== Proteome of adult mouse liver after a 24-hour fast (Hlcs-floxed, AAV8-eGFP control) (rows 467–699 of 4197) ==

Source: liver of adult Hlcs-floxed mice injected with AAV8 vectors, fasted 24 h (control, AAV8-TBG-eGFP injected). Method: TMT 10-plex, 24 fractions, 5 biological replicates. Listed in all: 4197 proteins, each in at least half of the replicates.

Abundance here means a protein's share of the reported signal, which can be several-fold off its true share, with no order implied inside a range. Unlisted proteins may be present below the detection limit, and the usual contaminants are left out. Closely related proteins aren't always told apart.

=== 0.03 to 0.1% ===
Abce1 – ATP-binding cassette sub-family E member 1
Acaa1b – 3-ketoacyl-CoA thiolase B, peroxisomal
Acot12 – Acetyl-coenzyme A thioesterase
Acsm3 – Acyl-coenzyme A synthetase ACSM3, mitochondrial
Actb – Actin, cytoplasmic 1
Agmat – Guanidino acid hydrolase, mitochondrial
Ahsa1 – Activator of 90 kDa heat shock protein ATPase homolog 1
Akr1c19 – aldo-keto reductase family 1, member C19
Akr1d1 – Aldo-keto reductase family 1 member D1
Alad – Delta-aminolevulinic acid dehydratase
Alcam – CD166 antigen
Anpep – Aminopeptidase N
Anxa2 – Annexin A2
Anxa7 – annexin A7 isoform X1
Apex1 – DNA repair nuclease/redox regulator APEX1
Apoh – Beta-2-glycoprotein 1
Arcn1 – Coatomer subunit delta
Arhgdib – Rho GDP-dissociation inhibitor 2
Arpc5 – Actin-related protein 2/3 complex subunit 5
Asgr1 – Asialoglycoprotein receptor 1
Atic – Bifunctional purine biosynthesis protein ATIC
Atp2a2 – Sarcoplasmic/endoplasmic reticulum calcium ATPase 2
Atp5f1c – ATP synthase F(1) complex subunit gamma, mitochondrial
Atp5mc2 – ATP synthase F(0) complex subunit C2, mitochondrial
Atp6v1a – V-type proton ATPase catalytic subunit A
Azgp1 – Zinc-alpha-2-glycoprotein
Baat – Bile acid-CoA:amino acid N-acyltransferase
Bckdhb – 2-oxoisovalerate dehydrogenase subunit beta, mitochondrial
Blvrb – Flavin reductase (NADPH)
Bpnt1 – 3'(2'),5'-bisphosphate nucleotidase 1
Bsg – Basigin
Bzw1 – eIF5-mimic protein 2
C1qbp – complement component 1 Q subcomponent-binding protein, mitochondrial
Calm1 – Calmodulin-1
Cand1 – Cullin-associated NEDD8-dissociated protein 1
Capzb – F-actin-capping protein subunit beta
Cars1 – Cysteine--tRNA ligase, cytoplasmic
Cbr1 – Carbonyl reductase [NADPH] 1
Cct4 – T-complex protein 1 subunit delta
Cct6a – T-complex protein 1 subunit zeta
Cdc37 – Hsp90 co-chaperone Cdc37
Ces1 – Liver carboxylesterase 1
Ces1e – Carboxylesterase 1E
Cfh – Complement factor H
Cfl1 – Cofilin-1
Cmpk1 – UMP-CMP kinase
Cox6b1 – Cytochrome c oxidase subunit 6B1
Cpne3 – Copine-3
Cpox – Oxygen-dependent coproporphyrinogen-III oxidase, mitochondrial
Cpq – Carboxypeptidase Q
Cs – Citrate synthase, mitochondrial
Ctsb – Cathepsin B
Ctsh – Pro-cathepsin H
Cyc1 – Cytochrome c1, heme protein, mitochondrial
Cyp1a2 – Cytochrome P450 1A2
Cyp27a1 – Sterol 26-hydroxylase, mitochondrial
Cyp4a14 – Cytochrome P450 4A14
Cyp8b1 – 7-alpha-hydroxycholest-4-en-3-one 12-alpha-hydroxylase
Ddah1 – N(G),N(G)-dimethylarginine dimethylaminohydrolase 1
Decr2 – Peroxisomal 2,4-dienoyl-CoA reductase [(3E)-enoyl-CoA-producing]
Dhfr – Dihydrofolate reductase
Dnpep – Aspartyl aminopeptidase
Dpysl2 – dihydropyrimidinase-related protein 2 isoform 1
Dsp – Desmoplakin
Dstn – Destrin
Echdc2 – Enoyl-CoA hydratase domain-containing protein 2, mitochondrial
Eif3c – Eukaryotic translation initiation factor 3 subunit C
Eif3j2 – Eukaryotic translation initiation factor 3 subunit J-B
Eif4a2 – Eukaryotic initiation factor 4A-II
Erap1 – Endoplasmic reticulum aminopeptidase 1
F2 – Prothrombin
Fabp2 – Fatty acid-binding protein, intestinal
Fahd1 – Oxaloacetate tautomerase FAHD1, mitochondrial
Farsa – Phenylalanine--tRNA ligase alpha subunit
Fdps – Farnesyl pyrophosphate synthase
Fkbp2 – Peptidyl-prolyl cis-trans isomerase FKBP2
Fkbp5 – Peptidyl-prolyl cis-trans isomerase FKBP5
Fn1 – fibronectin isoform d precursor
Gars1 – Glycine--tRNA ligase
Gart – Trifunctional purine biosynthetic protein adenosine-3
Gclm – Glutamate--cysteine ligase regulatory subunit
Gfm1 – Elongation factor G, mitochondrial
Gpd1l – Glycerol-3-phosphate dehydrogenase 1-like protein
Gpt2 – Alanine aminotransferase 2
Gpx4 – Phospholipid hydroperoxide glutathione peroxidase GPX4
Gsn – Gelsolin
Gss – Glutathione synthetase
Gstt1 – Glutathione S-transferase theta-1
Gys2 – Glycogen [starch] synthase, liver
Hexb – Beta-hexosaminidase subunit beta
Hibadh – 3-hydroxyisobutyrate dehydrogenase, mitochondrial
Hint2 – Adenosine 5'-monophosphoramidase HINT2
Hnrnpab – Heterogeneous nuclear ribonucleoprotein A/B
Hnrnpu – Heterogeneous nuclear ribonucleoprotein U
Hoga1 – 4-hydroxy-2-oxoglutarate aldolase, mitochondrial
Hsd3b5 – NADPH-dependent 3-keto-steroid reductase Hsd3b5
Hsdl2 – Hydroxysteroid dehydrogenase-like protein 2
Hsph1 – Heat shock protein 105 kDa
Htatsf1 – 17S U2 SnRNP complex component HTATSF1
Iah1 – Isoamyl acetate-hydrolyzing esterase 1 homolog
Iars1 – Isoleucine--tRNA ligase, cytoplasmic
Iars2 – Isoleucine--tRNA ligase, mitochondrial
Itgb1 – Integrin beta-1
Itih2 – Inter-alpha-trypsin inhibitor heavy chain H2
Itih4 – Inter alpha-trypsin inhibitor, heavy chain 4
Khsrp – Far upstream element-binding protein 2
Kif13b – kinesin-like protein KIF13B isoform X1
Lactb – Serine beta-lactamase-like protein LACTB, mitochondrial
Lgmn – Legumain
Lman1 – Protein ERGIC-53
Lman2 – Vesicular integral-membrane protein VIP36
Manf – Mesencephalic astrocyte-derived neurotrophic factor
Maob – Amine oxidase [flavin-containing] B
Marcks – Myristoylated alanine-rich C-kinase substrate
Mlycd – Malonyl-CoA decarboxylase, mitochondrial
Mov10 – Putative helicase MOV-10
Mrc1 – Macrophage mannose receptor 1
Nampt – Nicotinamide phosphoribosyltransferase
Naprt – Nicotinate phosphoribosyltransferase
Ndufa2 – NADH dehydrogenase [ubiquinone] 1 alpha subcomplex subunit 2
Ndufa4 – Cytochrome c oxidase subunit NDUFA4
Ndufa7 – NADH dehydrogenase [ubiquinone] 1 alpha subcomplex subunit 7
Ndufa9 – NADH dehydrogenase [ubiquinone] 1 alpha subcomplex subunit 9, mitochondrial
Ndufs2 – NADH dehydrogenase [ubiquinone] iron-sulfur protein 2, mitochondrial
Nme1 – Nucleoside diphosphate kinase A
Nnt – NAD(P) transhydrogenase, mitochondrial isoform 1 precursor
Nomo1 – BOS complex subunit NOMO1
NP_001344392.1 – sorting nexin-2 isoform 2
NP_001344855.1 – protein LYRIC isoform 1
Nqo2 – Ribosyldihydronicotinamide dehydrogenase [quinone]
Nsfl1c – NSFL1 cofactor p47
Pcyt2 – ethanolamine-phosphate cytidylyltransferase isoform 2
Pdxk – Pyridoxal kinase
Pgd – 6-phosphogluconate dehydrogenase, decarboxylating
Phb1 – Prohibitin 1
Phb2 – Prohibitin-2
Pitpna – Phosphatidylinositol transfer protein alpha isoform
Plg – Plasminogen
Plin2 – Perilipin-2
Ppid – Peptidyl-prolyl cis-trans isomerase D
Ppif – Peptidyl-prolyl cis-trans isomerase F, mitochondrial
Ppp2r1a – Serine/threonine-protein phosphatase 2A 65 kDa regulatory subunit A alpha isoform
Prodh – Proline dehydrogenase 1, mitochondrial
Psma2 – Proteasome subunit alpha type-2
Psma5 – Proteasome subunit alpha type-5
Psmc1 – 26S proteasome regulatory subunit 4
Psmc2 – 26S proteasome regulatory subunit 7
Psmc3 – 26S proteasome regulatory subunit 6A
Psmd14 – 26S proteasome non-ATPase regulatory subunit 14
Psmd2 – 26S proteasome non-ATPase regulatory subunit 2
Psme2 – protease (prosome, macropain) 28 subunit beta B
Ptma – Prothymosin alpha
Ptms – Parathymosin
Q91V76 – Ester hydrolase C11orf54 homolog
Qprt – Nicotinate-nucleotide pyrophosphorylase [carboxylating]
Rab11b – Ras-related protein Rab-11B
Rab14 – Ras-related protein Rab-14
Rab1a – Ras-related protein Rab-1A
Rab2a – Ras-related protein Rab-2A
Rab7a – Ras-related protein Rab-7a
Ran – GTP-binding nuclear protein Ran
Rdh7 – Retinol dehydrogenase 7
Rmdn1 – Regulator of microtubule dynamics protein 1
Rmdn3 – Regulator of microtubule dynamics protein 3
Rpl14 – Large ribosomal subunit protein eL14
Rpl15 – Large ribosomal subunit protein eL15
Rpl18 – Large ribosomal subunit protein eL18
Rpl18a – Large ribosomal subunit protein eL20
Rpl23 – Large ribosomal subunit protein uL14
Rpl30 – Large ribosomal subunit protein eL30
Rpl32 – Large ribosomal subunit protein eL32
Rpl34 – Large ribosomal subunit protein eL34
Rpl8 – Large ribosomal subunit protein uL2
Rpl9 – Large ribosomal subunit protein uL6
Rps10 – Small ribosomal subunit protein eS10
Rps11 – Small ribosomal subunit protein uS17
Rps13 – Small ribosomal subunit protein uS15
Rps15a – Small ribosomal subunit protein uS8
Rps17 – Small ribosomal subunit protein eS17
Rps23 – Small ribosomal subunit protein uS12
Rps5 – Small ribosomal subunit protein uS7
Rps7 – Small ribosomal subunit protein eS7
Rtcb – RNA-splicing ligase RtcB homolog
Scarb2 – Lysosome membrane protein 2
Scpep1 – Retinoid-inducible serine carboxypeptidase
Sec13 – Protein SEC13 homolog
Sec23a – Protein transport protein Sec23A
Selenbp1 – Methanethiol oxidase
Septin9 – Septin-9
Serpina1a – alpha-1-antitrypsin 1-1 isoform 2
Serpina1d – Alpha-1-antitrypsin 1-4
Shtn1 – Shootin-1
Slc25a20 – Mitochondrial carnitine/acylcarnitine carrier protein
Slc27a5 – Long-chain fatty acid transport protein 5
Slco1b2 – Solute carrier organic anion transporter family member 1B2
Snx5 – Sorting nexin-5
Sult1a1 – sulfotransferase 1A1 isoform X1
Sult1d1 – Sulfotransferase 1 family member D1
Tagln2 – Transgelin-2
Tbca – Tubulin-specific chaperone A
Tcp1 – T-complex protein 1 subunit alpha
Tfam – Transcription factor A, mitochondrial
Tpp2 – Tripeptidyl-peptidase 2
Tpr – Nucleoprotein TPR
Trap1 – Heat shock protein 75 kDa, mitochondrial
Trim25 – E3 ubiquitin/ISG15 ligase TRIM25
Trim28 – Transcription intermediary factor 1-beta
Txndc5 – Thioredoxin domain-containing protein 5
Txnl1 – Thioredoxin-like protein 1
Txnrd2 – Thioredoxin reductase 2, mitochondrial
Upf1 – Regulator of nonsense transcripts 1
Uqcrb – cytochrome b-c1 complex subunit 7
Uqcrfs1 – Cytochrome b-c1 complex subunit Rieske, mitochondrial
Usp14 – Ubiquitin carboxyl-terminal hydrolase 14
Vars1 – Valine--tRNA ligase
Vwa8 – von Willebrand factor A domain-containing protein 8
Wars1 – Tryptophan--tRNA ligase, cytoplasmic
XP_006497733.1 – histamine N-methyltransferase isoform X1
XP_006514638.1 – protein NipSnap homolog 1 isoform X1
XP_006516988.1 – thiopurine S-methyltransferase isoform X5
XP_006527794.1 – plastin-3 isoform X1
XP_006530361.1 – L-serine dehydratase/L-threonine deaminase isoform X1
XP_006539549.1 – 2-oxoisovalerate dehydrogenase subunit alpha, mitochondrial isoform X1
XP_011238935.1 – FGGY carbohydrate kinase domain-containing protein isoform X1
XP_011241243.1 – programmed cell death 6-interacting protein isoform X1
XP_011246175.1 – motile sperm domain-containing protein 2 isoform X1
XP_017171927.1 – phosphotriesterase-related protein isoform X1
XP_030101321.1 – acetyl-CoA carboxylase 1 isoform X1
XP_036008325.1 – prostaglandin E synthase 3-like
XP_036020322.1 – splicing factor, proline- and glutamine-rich isoform X1
XP_036020498.1 – 60S ribosomal protein L29-like
Ywhag – 14-3-3 protein gamma
Ywhah – 14-3-3 protein eta